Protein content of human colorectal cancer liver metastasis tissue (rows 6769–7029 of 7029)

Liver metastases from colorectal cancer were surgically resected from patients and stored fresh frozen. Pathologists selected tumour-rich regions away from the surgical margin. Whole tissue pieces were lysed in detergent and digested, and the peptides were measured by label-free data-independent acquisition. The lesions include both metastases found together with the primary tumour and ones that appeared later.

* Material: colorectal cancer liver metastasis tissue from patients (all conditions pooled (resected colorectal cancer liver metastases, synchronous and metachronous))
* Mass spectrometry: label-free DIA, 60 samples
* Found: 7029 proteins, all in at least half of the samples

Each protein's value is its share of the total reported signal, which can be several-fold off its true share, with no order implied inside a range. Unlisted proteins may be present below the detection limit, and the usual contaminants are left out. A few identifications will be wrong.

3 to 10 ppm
ACBD6 (Acyl-CoA-binding domain-containing protein 6); ACTR6 (Actin-related protein 6); AFF4 (AF4/FMR2 family member 4); ALKBH4 (Alpha-ketoglutarate-dependent dioxygenase alkB homolog 4); ANGPTL4 (Angiopoietin-related protein 4); ANLN (Anillin); AP4M1 (AP-4 complex subunit mu-1); ATG12 (Ubiquitin-like protein ATG12); ATP10B (Phospholipid-transporting ATPase VB); B3GNT8 (UDP-GlcNAc:betaGal beta-1,3-N-acetylglucosaminyltransferase 8); BIRC2 (Baculoviral IAP repeat-containing protein 2); BLTP2 (Bridge-like lipid transfer protein family member 2); BTN2A2/BTN2A1 (Butyrophilin subfamily 2 member A2); CAMSAP1 (Calmodulin-regulated spectrin-associated protein 1).
CCDC59 (Thyroid transcription factor 1-associated protein 26); CCDC91 (Coiled-coil domain-containing protein 91); CCPG1 (Cell cycle progression protein 1); CD180 (CD180 antigen); CD38 (ADP-ribosyl cyclase/cyclic ADP-ribose hydrolase 1); CENPF (Centromere protein F); CIZ1 (Cip1-interacting zinc finger protein); CKAP2 (Cytoskeleton-associated protein 2); CLK3 (Dual specificity protein kinase CLK3); CRADD (Death domain-containing protein CRADD); CRYBG3 (Very large A-kinase anchor protein); CYTH3/CYTH2 (Cytohesin-3); DAXX (Death domain-associated protein 6); DGKQ (Diacylglycerol kinase theta).
DNAJC25 (DnaJ homolog subfamily C member 25); DNTTIP1 (Deoxynucleotidyltransferase terminal-interacting protein 1); DPY19L3 (Protein C-mannosyl-transferase DPY19L3); DPY19L4 (Probable C-mannosyltransferase DPY19L4); DSN1 (Kinetochore-associated protein DSN1 homolog); DUS1L (tRNA-dihydrouridine(16/17) synthase [NAD(P)(+)]-like); EEF1AKMT4-ECE2/EEF1AKMT4 (EEF1AKMT4-ECE2 readthrough transcript protein); ESPN (Espin); ETFRF1 (Electron transfer flavoprotein regulatory factor 1); FAR1 (Fatty acyl-CoA reductase 1); FBXO38 (F-box only protein 38); FLCN (Folliculin); FOLH1/FOLH1B (Glutamate carboxypeptidase 2); GLB1L2/GLB1L3 (Beta-galactosidase-1-like protein 2).
GP1BB (Platelet glycoprotein Ib beta chain); GPRIN3 (G protein-regulated inducer of neurite outgrowth 3); GRAMD1A (Protein Aster-A); GTF2H3 (General transcription factor IIH subunit 3); GXYLT1 (Glucoside xylosyltransferase 1); HDAC8 (Histone deacetylase 8); HELZ (Probable helicase with zinc finger domain); HUS1 (Checkpoint protein HUS1); IGF1R (Insulin-like growth factor 1 receptor); JMJD7 (Bifunctional peptidase and (3S)-lysyl hydroxylase JMJD7); KATNA1 (Katanin p60 ATPase-containing subunit A1); KCTD13/KCTD10/TNFAIP1 (BTB/POZ domain-containing adapter for CUL3-mediated RhoA degradation protein 1); KDELR2/KDELR3 (ER lumen protein-retaining receptor 2); KIAA1191 (Putative monooxygenase p33MONOX).
LIMCH1 (LIM and calponin homology domains-containing protein 1); LPIN3 (Phosphatidate phosphatase LPIN3); LRRC20 (Leucine-rich repeat-containing protein 20); MARCHF6 (E3 ubiquitin-protein ligase MARCHF6); MED18 (Mediator of RNA polymerase II transcription subunit 18); METTL5 (rRNA N(6)-adenosine-methyltransferase METTL5); MITF (Microphthalmia-associated transcription factor); MTFR1L (Mitochondrial fission regulator 1-like); NARF (Nuclear prelamin A recognition factor); NCS1 (Neuronal calcium sensor 1); NFX1 (Transcriptional repressor NF-X1); NHSL1 (NHS-like protein 1); NOL12 (Nucleolar protein 12); NOS1AP (Carboxyl-terminal PDZ ligand of neuronal nitric oxide synthase protein).
NOTCH2 (Neurogenic locus notch homolog protein 2); NPRL3 (GATOR1 complex protein NPRL3); NRDE2 (Nuclear exosome regulator NRDE2); OR4C6 (Olfactory receptor 4C6); OSBPL5 (Oxysterol-binding protein-related protein 5); PAM (Peptidyl-glycine alpha-amidating monooxygenase); PEX13 (Peroxisomal membrane protein PEX13); PITPNC1 (Cytoplasmic phosphatidylinositol transfer protein 1); PKP1 (Plakophilin-1); PLK1 (Serine/threonine-protein kinase PLK1); POMGNT2 (Protein O-linked-mannose beta-1,4-N-acetylglucosaminyltransferase 2); PPT2 (Lysosomal thioesterase PPT2); PRC1 (Protein regulator of cytokinesis 1); PROX1 (Prospero homeobox protein 1).
PUSL1 (tRNA pseudouridine synthase-like 1); RAB3IP (Rab-3A-interacting protein); RAB44 (Ras-related protein Rab-44); RAP1GAP (Rap1 GTPase-activating protein 1); RASAL2 (Ras GTPase-activating protein nGAP); REEP4 (Receptor expression-enhancing protein 4); RMND5A (E3 ubiquitin-protein transferase RMND5A); SAMSN1/SASH1 (SAM domain-containing protein SAMSN-1); SCRT1/SCRT2 (Transcriptional repressor scratch 1); SESTD1 (SEC14 domain and spectrin repeat-containing protein 1); SETDB1 (Histone-lysine N-methyltransferase SETDB1); SGF29 (SAGA-associated factor 29); SH3YL1 (SH3 domain-containing YSC84-like protein 1); SHARPIN (Sharpin).
SLC12A6 (Solute carrier family 12 member 6); SLC25A29 (Mitochondrial basic amino acids transporter); SLC25A35 (Solute carrier family 25 member 35); SLC4A7 (Sodium bicarbonate cotransporter 3); SLC7A6OS (Probable RNA polymerase II nuclear localization protein SLC7A6OS); SLC9A1 (Sodium/hydrogen exchanger 1); SLC9A6 (Sodium/hydrogen exchanger 6); SMARCAD1 (SWI/SNF-related matrix-associated actin-dependent regulator of chromatin subfamily A containing DEAD/H box 1); SMPD3 (Sphingomyelin phosphodiesterase 3); SMPDL3A (Cyclic GMP-AMP phosphodiesterase SMPDL3A); SPATS2 (Spermatogenesis-associated serine-rich protein 2); STARD3 (StAR-related lipid transfer protein 3); TANK (TRAF family member-associated NF-kappa-B activator); TBC1D20 (TBC1 domain family member 20).
TMEM131 (Transmembrane protein 131); TMEM143 (Transmembrane protein 143); TMEM161A (Transmembrane protein 161A); TMEM186 (Transmembrane protein 186); TMEM259 (Membralin); TNFAIP3 (Tumor necrosis factor alpha-induced protein 3); TNS4 (Tensin-4); TRAF1 (TNF receptor-associated factor 1); TRIM32 (E3 ubiquitin-protein ligase TRIM32); TUBGCP6 (Gamma-tubulin complex component 6); UBL7 (Ubiquitin-like protein 7); UNK (RING finger protein unkempt homolog); USF2 (Upstream stimulatory factor 2); USP30 (Ubiquitin carboxyl-terminal hydrolase 30).
USP34 (Ubiquitin carboxyl-terminal hydrolase 34); USP40 (Ubiquitin carboxyl-terminal hydrolase 40); USP6NL (USP6 N-terminal-like protein); WAC (WW domain-containing adapter protein with coiled-coil); WDHD1 (WD repeat and HMG-box DNA-binding protein 1); WDR20 (WD repeat-containing protein 20); WDR89 (WD repeat-containing protein 89); WIZ (Protein Wiz); WWOX (WW domain-containing oxidoreductase); YBX2 (Y-box-binding protein 2); ZAP70 (Tyrosine-protein kinase ZAP-70); ZEB2 (Zinc finger E-box-binding homeobox 2); ZG16B (Pancreatic adenocarcinoma up-regulated factor); ZMYM4 (Zinc finger MYM-type protein 4).
ZNF592 (Zinc finger protein 592); ZNF787 (Zinc finger protein 787).

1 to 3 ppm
ABCD4 (Lysosomal cobalamin transporter ABCD4); ABHD15 (Protein ABHD15); ABL1 (Tyrosine-protein kinase ABL1); ADAM8 (Disintegrin and metalloproteinase domain-containing protein 8); AGTPBP1 (Cytosolic carboxypeptidase 1); AKAP10 (A-kinase anchor protein 10, mitochondrial); AMZ2 (Archaemetzincin-2); AP5S1 (AP-5 complex subunit sigma-1); ARHGAP21 (Rho GTPase-activating protein 21); ARNT (Aryl hydrocarbon receptor nuclear translocator); ATP7A (Copper-transporting ATPase 1); ATXN1L (Ataxin-1-like).
BCL9L (B-cell CLL/lymphoma 9-like protein); BHLHE40 (Class E basic helix-loop-helix protein 40); BRD7 (Bromodomain-containing protein 7); C6orf136 (Uncharacterized protein C6orf136); CCNYL1 (Cyclin-Y-like protein 1); CD300LF (CMRF35-like molecule 1); CDH6 (Cadherin-6); CDK11A (Cyclin-dependent kinase 11A); CDK13 (Cyclin-dependent kinase 13); CDK16 (Cyclin-dependent kinase 16); CDK8/CDK19 (Cyclin-dependent kinase 8); CFAP410 (Cilia- and flagella-associated protein 410).
CHAF1B (Chromatin assembly factor 1 subunit B); CNEP1R1 (Nuclear envelope phosphatase-regulatory subunit 1); CNNM2 (Metal transporter CNNM2); COX18 (Cytochrome c oxidase assembly protein COX18, mitochondrial); CPTP (Ceramide-1-phosphate transfer protein); DAAM1/DAAM2 (Disheveled-associated activator of morphogenesis 1); ELOVL1 (Very long chain fatty acid elongase 1); FAM169A (Soluble lamin-associated protein of 75 kDa); FBXO21 (F-box only protein 21); FBXO45 (F-box/SPRY domain-containing protein 1); FCHSD2 (F-BAR and double SH3 domains protein 2); FPGS (Folylpolyglutamate synthase, mitochondrial).
GAS6 (Growth arrest-specific protein 6); GEMIN8 (Gem-associated protein 8); GNA15 (Guanine nucleotide-binding protein subunit alpha-15); GPAM (Glycerol-3-phosphate acyltransferase 1, mitochondrial); GTF2E2 (Transcription initiation factor IIE subunit beta); HACD4 (Very-long-chain (3R)-3-hydroxyacyl-CoA dehydratase 4); HEATR6 (HEAT repeat-containing protein 6); HECA (Headcase protein homolog); HERPUD1 (Homocysteine-responsive endoplasmic reticulum-resident ubiquitin-like domain member 1 protein); HIGD2A (HIG1 domain family member 2A, mitochondrial); ICOSLG (ICOS ligand); IFT56 (Intraflagellar transport protein 56).
INHBC (Inhibin beta C chain); INPP5B (Type II inositol 1,4,5-trisphosphate 5-phosphatase); INTS12 (Integrator complex subunit 12); IP6K1 (Inositol hexakisphosphate kinase 1); KAT6A (Histone acetyltransferase KAT6A); KDM4B (Lysine-specific demethylase 4B); LMBR1 (Limb region 1 protein homolog); LRP10 (Low-density lipoprotein receptor-related protein 10); MAGED1 (Melanoma-associated antigen D1); MAP2K7 (Dual specificity mitogen-activated protein kinase kinase 7); MAP4K3 (Mitogen-activated protein kinase kinase kinase kinase 3); MAPK8 (Mitogen-activated protein kinase 8).
MED15 (Mediator of RNA polymerase II transcription subunit 15); MED30 (Mediator of RNA polymerase II transcription subunit 30); MFSD8 (Major facilitator superfamily domain-containing protein 8); MIDEAS (Mitotic deacetylase-associated SANT domain protein); MPHOSPH6 (M-phase phosphoprotein 6); MRTFB (Myocardin-related transcription factor B); MTERF4 (Transcription termination factor 4, mitochondrial); MYO10 (Unconventional myosin-X); NAV1 (Neuron navigator 1); NBEAL1 (Neurobeachin-like protein 1); NDUFAF6 (NADH dehydrogenase (ubiquinone) complex I, assembly factor 6); NFAT5 (Nuclear factor of activated T-cells 5).
NSD3 (Histone-lysine N-methyltransferase NSD3); OCC1 (Overexpressed in colon carcinoma 1 protein); P4HTM (Transmembrane prolyl 4-hydroxylase); PAPLN (Papilin); PARP16 (Protein mono-ADP-ribosyltransferase PARP16); PBX2/PBX1 (Pre-B-cell leukemia transcription factor 2); PEX11A (Peroxisomal membrane protein 11A); PEX12 (Peroxisome assembly protein 12); PHF10 (PHD finger protein 10); PHLDA1 (Pleckstrin homology-like domain family A member 1); PILRA (Paired immunoglobulin-like type 2 receptor alpha); PLAT (Tissue-type plasminogen activator).
PMF1 (Polyamine-modulated factor 1); PNISR (Arginine/serine-rich protein PNISR); POGK (Pogo transposable element with KRAB domain); POLD4 (DNA polymerase delta subunit 4); POM121 (Nuclear envelope pore membrane protein POM 121); PRIM1 (DNA primase small subunit); PRRC2B (Protein PRRC2B); PSMG4 (Proteasome assembly chaperone 4); R3HCC1 (R3H and coiled-coil domain-containing protein 1); RBL2 (Retinoblastoma-like protein 2); RHD/RHCE (Blood group Rh(D) polypeptide); ROBO1 (Roundabout homolog 1).
ROR2 (Tyrosine-protein kinase transmembrane receptor ROR2); RPUSD4 (Pseudouridylate synthase RPUSD4, mitochondrial); RYBP (RING1 and YY1-binding protein); SCYL3 (Protein-associating with the carboxyl-terminal domain of ezrin); SERAC1 (Protein SERAC1); SERGEF (Secretion-regulating guanine nucleotide exchange factor); SLC25A51 (Mitochondrial nicotinamide adenine dinucleotide transporter SLC25A51); SMAD1 (Mothers against decapentaplegic homolog 1); SMCR8 (Guanine nucleotide exchange protein SMCR8); SMG5 (Nonsense-mediated mRNA decay factor SMG5); SMG7 (Nonsense-mediated mRNA decay factor SMG7); SYDE1 (Rho GTPase-activating protein SYDE1).
TMEM102 (Transmembrane protein 102); TRIM11 (E3 ubiquitin-protein ligase TRIM11); TTI2 (TELO2-interacting protein 2); WDR59 (GATOR2 complex protein WDR59); YEATS4 (YEATS domain-containing protein 4); ZBTB7B (Zinc finger and BTB domain-containing protein 7B); ZC2HC1A (Zinc finger C2HC domain-containing protein 1A); ZCCHC9 (Zinc finger CCHC domain-containing protein 9); ZFYVE27 (Protrudin); ZNF22 (Zinc finger protein 22); ZNF534/ZNF222/ZNF233/… (Zinc finger protein 534).